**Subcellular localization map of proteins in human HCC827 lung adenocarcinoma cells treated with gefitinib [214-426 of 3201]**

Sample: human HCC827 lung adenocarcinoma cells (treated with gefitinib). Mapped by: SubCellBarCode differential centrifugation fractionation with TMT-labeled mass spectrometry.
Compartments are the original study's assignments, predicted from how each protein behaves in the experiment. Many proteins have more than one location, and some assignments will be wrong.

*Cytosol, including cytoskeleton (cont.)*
DDX11 (ATP-dependent DNA helicase DDX11) [Q96FC9]; DEF8 (Differentially expressed in FDCP 8 homolog) [Q6ZN54]; DENND6A (Protein DENND6A) [Q8IWF6]; DFFA (DNA fragmentation factor subunit alpha) [O00273]; DHPS (Deoxyhypusine synthase) [P49366]; DIAPH3 (Protein diaphanous homolog 3) [Q9NSV4]; DIS3L (DIS3-like exonuclease 1) [Q8TF46]; DLGAP4 (Disks large-associated protein 4) [Q9Y2H0]: UniProt's location: membrane; DNA2 (DNA replication ATP-dependent helicase/nuclease DNA2) [P51530]: UniProt's location: nucleus and mitochondrion; DNAJB4 (DnaJ homolog subfamily B member 4) [Q9UDY4]; DNAJC21 (DnaJ homolog subfamily C member 21) [Q5F1R6].
DNMBP (Dynamin-binding protein) [Q6XZF7]; DNPEP (Aspartyl aminopeptidase) [Q9ULA0]; DOCK1 (Dedicator of cytokinesis protein 1) [Q14185]; DOCK4 (Dedicator of cytokinesis protein 4) [Q8N1I0]; DOCK5 (Dedicator of cytokinesis protein 5) [Q9H7D0]; DOCK7 (Dedicator of cytokinesis protein 7) [Q96N67]: UniProt's location: cell projection and axon; DPH6 (Diphthine--ammonia ligase) [Q7L8W6]; DPY30 (Protein dpy-30 homolog) [Q9C005]: UniProt's location: nucleus and Golgi; DTD1 (D-aminoacyl-tRNA deacylase 1) [Q8TEA8]; DTNBP1 (Dysbindin) [Q96EV8]; DTYMK (Thymidylate kinase) [P23919].
DUS1L (tRNA-dihydrouridine(16/17) synthase [NAD(P)(+)]-like) [Q6P1R4]; DUS2 (tRNA-dihydrouridine(20) synthase [NAD(P)+]-like) [Q9NX74]; DUS3L (tRNA-dihydrouridine(47) synthase [NAD(P)(+)]-like) [Q96G46]; DUSP14 (Dual specificity protein phosphatase 14) [O95147]; DVL1 (Segment polarity protein dishevelled homolog DVL-1) [O14640]; DYNC1H1 (Cytoplasmic dynein 1 heavy chain 1) [Q14204]; DYNC1I2 (Cytoplasmic dynein 1 intermediate chain 2) [Q13409]; DYNC1LI1 (Cytoplasmic dynein 1 light intermediate chain 1) [Q9Y6G9]; DYNC1LI2 (Cytoplasmic dynein 1 light intermediate chain 2) [O43237]; DYNLT3 (Dynein light chain Tctex-type 3) [P51808]; EDF1 (Endothelial differentiation-related factor 1) [O60869].
EEF1B2 (Elongation factor 1-beta) [P24534]; EEF1D (Elongation factor 1-delta) [P29692]: UniProt's location: nucleus; EEF1G (Elongation factor 1-gamma) [P26641]; EEFSEC (Selenocysteine-specific elongation factor) [P57772]; EGLN1 (Egl nine homolog 1) [Q9GZT9]; EHD1 (EH domain-containing protein 1) [Q9H4M9]: UniProt's location: recycling endosome membrane and early endosome membrane; EHD2 (EH domain-containing protein 2) [Q9NZN4]; EHD4 (EH domain-containing protein 4) [Q9H223]: UniProt's location: early endosome membrane and recycling endosome membrane; EIF2A (Eukaryotic translation initiation factor 2A) [Q9BY44]; EIF2B1 (Translation initiation factor eIF2B subunit alpha) [Q14232]; EIF2D (Eukaryotic translation initiation factor 2D) [P41214].
EIF3B (Eukaryotic translation initiation factor 3 subunit B) [P55884]; EIF3G (Eukaryotic translation initiation factor 3 subunit G) [O75821]; EIF3I (Eukaryotic translation initiation factor 3 subunit I) [Q13347]; EIF4A1 (Eukaryotic initiation factor 4A-I) [P60842]; EIF4A2 (Eukaryotic initiation factor 4A-II) [Q14240]; EIF4E (Eukaryotic translation initiation factor 4E) [P06730]; EIF4G1 (Eukaryotic translation initiation factor 4 gamma 1) [Q04637]; EIF4G3 (Eukaryotic translation initiation factor 4 gamma 3) [O43432]; EIF4H (Eukaryotic translation initiation factor 4H) [Q15056]; EIF5B (Eukaryotic translation initiation factor 5B) [O60841]; ELMO2 (Engulfment and cell motility protein 2) [Q96JJ3].
EML3 (Echinoderm microtubule-associated protein-like 3) [Q32P44]; EML4 (Echinoderm microtubule-associated protein-like 4) [Q9HC35]; EPN1 (Epsin-1) [Q9Y6I3]; ERC1 (ELKS/Rab6-interacting/CAST family member 1) [Q8IUD2]; ESPL1 (Separin) [Q14674]; EVI5 (Ecotropic viral integration site 5 protein homolog) [O60447]; EVI5L (EVI5-like protein) [Q96CN4]; EVL (Ena/VASP-like protein) [Q9UI08]; EXOC1 (Exocyst complex component 1) [Q9NV70]; EXOC2 (Exocyst complex component 2) [Q96KP1]: UniProt's location: midbody and midbody ring; EXOC3 (Exocyst complex component 3) [O60645].
EXOC4 (Exocyst complex component 4) [Q96A65]; EXOC5 (Exocyst complex component 5) [O00471]; EXOC6 (Exocyst complex component 6) [Q8TAG9]; EXOC6B (Exocyst complex component 6B) [Q9Y2D4]; EXOC7 (Exocyst complex component 7) [Q9UPT5]; EXOC8 (Exocyst complex component 8) [Q8IYI6]; EZR (Ezrin) [P15311]; FAM114A1 (Protein NOXP20) [Q8IWE2]; FAM117A (Protein FAM117A) [Q9C073]; FAM199X (Protein FAM199X) [Q6PEV8]; FAM83G (Protein FAM83G) [A6ND36].
FANCA (Fanconi anemia group A protein) [O15360]; FANCG (Fanconi anemia group G protein) [O15287]; FBLIM1 (Filamin-binding LIM protein 1) [Q8WUP2]; FBXL17 (F-box/LRR-repeat protein 17) [Q9UF56]; FBXL3 (F-box/LRR-repeat protein 3) [Q9UKT7]; FBXO22 (F-box only protein 22) [Q8NEZ5]; FBXO3 (F-box only protein 3) [Q9UK99]: UniProt's location: nucleus; FBXO44 (F-box only protein 44) [Q9H4M3]; FBXO46 (F-box only protein 46) [Q6PJ61]; FBXW8 (F-box/WD repeat-containing protein 8) [Q8N3Y1]; FCHSD2 (F-BAR and double SH3 domains protein 2) [O94868].
FDPS (Farnesyl pyrophosphate synthase) [P14324]; FEM1B (Protein fem-1 homolog B) [Q9UK73]; FEM1C (Protein fem-1 homolog C) [Q96JP0]; FERMT2 (Fermitin family homolog 2) [Q96AC1]; FHIT (Bis(5'-adenosyl)-triphosphatase) [P49789]; FHL3 (Four and a half LIM domains protein 3) [Q13643]; FKBP3 (Peptidyl-prolyl cis-trans isomerase FKBP3) [Q00688]: UniProt's location: nucleus; FKBP4 (Peptidyl-prolyl cis-trans isomerase FKBP4) [Q02790]; FLII (Protein flightless-1 homolog) [Q13045]; FLNA (Filamin-A) [P21333]; FLNB (Filamin-B) [O75369].
FOCAD (Focadhesin) [Q5VW36]; FOXJ3 (Forkhead box protein J3) [Q9UPW0]: UniProt's location: nucleus; FRYL (Protein furry homolog-like) [O94915]; FTO (Alpha-ketoglutarate-dependent dioxygenase FTO) [Q9C0B1]; FTSJ1 (tRNA (cytidine(32)/guanosine(34)-2'-O)-methyltransferase) [Q9UET6]; GABARAP (Gamma-aminobutyric acid receptor-associated protein) [O95166]; GABARAPL2 (Gamma-aminobutyric acid receptor-associated protein-like 2) [P60520]; GAN (Gigaxonin) [Q9H2C0]; GANC (Neutral alpha-glucosidase C) [Q8TET4]; GEMIN6 (Gem-associated protein 6) [Q8WXD5]; GET4 (Golgi to ER traffic protein 4 homolog) [Q7L5D6].
GFOD2 (Glucose-fructose oxidoreductase domain-containing protein 2) [Q3B7J2]: UniProt's location: secreted and extracellular space; GGA1 (ADP-ribosylation factor-binding protein GGA1) [Q9UJY5]: UniProt's location: Golgi and endosome membrane; GGA2 (ADP-ribosylation factor-binding protein GGA2) [Q9UJY4]: UniProt's location: Golgi and endosome membrane; GIGYF1 (GRB10-interacting GYF protein 1) [O75420]; GINS1 (DNA replication complex GINS protein PSF1) [Q14691]: UniProt's location: nucleus and chromosome; GINS3 (DNA replication complex GINS protein PSF3) [Q9BRX5]: UniProt's location: nucleus and chromosome; GIT1 (ARF GTPase-activating protein GIT1) [Q9Y2X7]; GMNN (Geminin) [O75496]; GMPPA (Mannose-1-phosphate guanylyltransferase regulatory subunit alpha) [Q96IJ6]; GMPR2 (GMP reductase 2) [Q9P2T1]; GMPS (GMP synthase [glutamine-hydrolyzing]) [P49915].
GNE (Bifunctional UDP-N-acetylglucosamine 2-epimerase/N-acetylmannosamine kinase) [Q9Y223]; GOLGA3 (Golgin subfamily A member 3) [Q08378]; GPATCH2 (G patch domain-containing protein 2) [Q9NW75]: UniProt's location: nucleus and nucleolus; GPHN (Gephyrin) [Q9NQX3]; GPS1 (COP9 signalosome complex subunit 1) [Q13098]; GPSM1 (G-protein-signaling modulator 1) [Q86YR5]; GRB2 (Growth factor receptor-bound protein 2) [P62993]; GRHPR (Glyoxylate reductase/hydroxypyruvate reductase) [Q9UBQ7]; GRIP1 (Glutamate receptor-interacting protein 1) [Q9Y3R0]; GRIPAP1 (GRIP1-associated protein 1) [Q4V328]: UniProt's location: early endosome membrane and recycling endosome membrane; GSPT1 (Eukaryotic peptide chain release factor GTP-binding subunit ERF3A) [P15170].
GSTZ1 (Maleylacetoacetate isomerase) [O43708]; GTF2A1 (Transcription initiation factor IIA subunit 1) [P52655]: UniProt's location: nucleus; HAGH (Hydroxyacylglutathione hydrolase, mitochondrial) [Q16775]; HEATR5A (HEAT repeat-containing protein 5A) [Q86XA9]; HECTD3 (E3 ubiquitin-protein ligase HECTD3) [Q5T447]; HECTD4 (Probable E3 ubiquitin-protein ligase HECTD4) [Q9Y4D8]: UniProt's location: membrane; HERC1 (Probable E3 ubiquitin-protein ligase HERC1) [Q15751]; HGS (Hepatocyte growth factor-regulated tyrosine kinase substrate) [O14964]; HIF1AN (Hypoxia-inducible factor 1-alpha inhibitor) [Q9NWT6]; HINT1 (Adenosine 5'-monophosphoramidase HINT1) [P49773]; HIP1R (Huntingtin-interacting protein 1-related protein) [O75146].
HMGB3 (High mobility group protein B3) [O15347]; HOMER2 (Homer protein homolog 2) [Q9NSB8]; HOMER3 (Homer protein homolog 3) [Q9NSC5]; HOXB7 (Homeobox protein Hox-B7) [P09629]: UniProt's location: nucleus; HPCAL1 (Hippocalcin-like protein 1) [P37235]: UniProt's location: membrane; HPS3 (BLOC-2 complex member HPS3) [Q969F9]; HPS6 (BLOC-2 complex member HPS6) [Q86YV9]; HSP90AA1 (Heat shock protein HSP 90-alpha) [P07900]; HSPA14 (Heat shock 70 kDa protein 14) [Q0VDF9]; HSPA4 (Heat shock 70 kDa protein 4) [P34932]; HSPA4L (Heat shock 70 kDa protein 4L) [O95757].
HSPA6 (Heat shock 70 kDa protein 6) [P17066]; HSPA8 (Heat shock cognate 71 kDa protein) [P11142]; HSPH1 (Heat shock protein 105 kDa) [Q92598]; IAH1 (Isoamyl acetate-hydrolyzing esterase 1 homolog) [Q2TAA2]; IFT122 (Intraflagellar transport protein 122 homolog) [Q9HBG6]; IFT140 (Intraflagellar transport protein 140 homolog) [Q96RY7]; ILK (Scaffold protein ILK) [Q13418]; IMPDH1 (Inosine-5'-monophosphate dehydrogenase 1) [P20839]; IMPDH2 (Inosine-5'-monophosphate dehydrogenase 2) [P12268]; INPP5B (Type II inositol 1,4,5-trisphosphate 5-phosphatase) [P32019]; IPMK (Inositol polyphosphate multikinase) [Q8NFU5]: UniProt's location: nucleus.
IPO13 (Importin-13) [O94829]; IPO5 (Importin-5) [O00410]; IPO7 (Importin-7) [O95373]; IPO8 (Importin-8) [O15397]; IQGAP1 (Ras GTPase-activating-like protein IQGAP1) [P46940]; IQGAP2 (Ras GTPase-activating-like protein IQGAP2) [Q13576]; IRS2 (Insulin receptor substrate 2) [Q9Y4H2]; ISOC1 (Isochorismatase domain-containing protein 1) [Q96CN7]; ITCH (E3 ubiquitin-protein ligase Itchy homolog) [Q96J02]; ITSN1 (Intersectin-1) [Q15811]; IVNS1ABP (Influenza virus NS1A-binding protein) [Q9Y6Y0].
KATNAL2 (Katanin p60 ATPase-containing subunit A-like 2) [Q8IYT4]; KBTBD2 (Kelch repeat and BTB domain-containing protein 2) [Q8IY47]; KBTBD8 (Kelch repeat and BTB domain-containing protein 8) [Q8NFY9]; KCMF1 (E3 ubiquitin-protein ligase KCMF1) [Q9P0J7]; KCTD20 (BTB/POZ domain-containing protein KCTD20) [Q7Z5Y7]; KCTD3 (BTB/POZ domain-containing protein KCTD3) [Q9Y597]: UniProt's location: cell membrane; KCTD5 (BTB/POZ domain-containing protein KCTD5) [Q9NXV2]; KDM8 (Bifunctional peptidase and arginyl-hydroxylase JMJD5) [Q8N371]: UniProt's location: nucleus and chromosome; KEAP1 (Kelch-like ECH-associated protein 1) [Q14145]; KIAA0586 (Protein TALPID3) [Q9BVV6]; KIAA0930 (Uncharacterized protein KIAA0930) [Q6ICG6].
KIF1C (Kinesin-like protein KIF1C) [O43896]; KIF7 (Kinesin-like protein KIF7) [Q2M1P5]; KLF16 (Krueppel-like factor 16) [Q9BXK1]: UniProt's location: nucleus; KLHDC2 (Kelch domain-containing protein 2) [Q9Y2U9]: UniProt's location: nucleus; KLHL13 (Kelch-like protein 13) [Q9P2N7]; KLHL21 (Kelch-like protein 21) [Q9UJP4]; KLHL22 (Kelch-like protein 22) [Q53GT1]; KLHL26 (Kelch-like protein 26) [Q53HC5]; KLHL36 (Kelch-like protein 36) [Q8N4N3]; KLHL5 (Kelch-like protein 5) [Q96PQ7]; KNTC1 (Kinetochore-associated protein 1) [P50748].
KPNA1 (Importin subunit alpha-5) [P52294]; KPNA3 (Importin subunit alpha-4) [O00505]; KPNA4 (Importin subunit alpha-3) [O00629]; KPNA6 (Importin subunit alpha-7) [O60684]; KPTN (KICSTOR complex protein kaptin) [Q9Y664]: UniProt's location: lysosome and cell projection; LAP3 (Cytosol aminopeptidase) [P28838]; LDLRAP1 (Low density lipoprotein receptor adapter protein 1) [Q5SW96]; LIMS1 (LIM and senescent cell antigen-like-containing domain protein 1) [P48059]: UniProt's location: cell junction and focal adhesion; LRBA (Lipopolysaccharide-responsive and beige-like anchor protein) [P50851]: UniProt's location: cell membrane and endoplasmic reticulum; LRCH1 (Leucine-rich repeat and calponin homology domain-containing protein 1) [Q9Y2L9]; LRCH2 (Leucine-rich repeat and calponin homology domain-containing protein 2) [Q5VUJ6].
LRCH3 (DISP complex protein LRCH3) [Q96II8]; LRRC42 (Leucine-rich repeat-containing protein 42) [Q9Y546]; LRRC57 (Leucine-rich repeat-containing protein 57) [Q8N9N7]: UniProt's location: membrane; LRRFIP1 (Leucine-rich repeat flightless-interacting protein 1) [Q32MZ4].